**Os02g0126600 Os02g0126600 protein in Oryza sativa [Q6Z2M6]**

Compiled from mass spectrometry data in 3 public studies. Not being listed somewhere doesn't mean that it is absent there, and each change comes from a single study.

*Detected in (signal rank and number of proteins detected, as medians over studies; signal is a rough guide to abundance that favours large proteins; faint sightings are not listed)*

shoot [#2100 of 4300 (1 study)]
shoot (Oryza sativa with Rhizoctonia solani) [#2100 of 4300 (1 study)]
seedling [#2700 of 4200 (1 study)]
leaf [#3800 of 7500 (1 study)]